Rattus norvegicus AABR07044383.1, Ig-like domain-containing protein [D3ZKI0]

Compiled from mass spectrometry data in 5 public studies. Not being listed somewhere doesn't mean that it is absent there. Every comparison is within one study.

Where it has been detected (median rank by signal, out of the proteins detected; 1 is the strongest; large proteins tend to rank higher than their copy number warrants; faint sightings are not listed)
  NR8383 cells  #1400 of 6000 (1 study)
  submandibular gland  #1300 of 4700 (1 study)
  bone marrow mesenchymal stromal cells  #3700 of 7300 (1 study)
  neurointermediate lobe of pituitary  #4100 of 6800 (1 study)

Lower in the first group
  angiotumoroid (tumor cells plus microvascular fragments) vs microvascular fragment spheroid, in angiotumoroids of primary rat breast tumor cells co-cultured with adipose-derived microvascular fragments in low-attachment culture vs spheroids of rat adipose-derived microvascular fragments grown in low-attachment culture: 2.4× (n=4)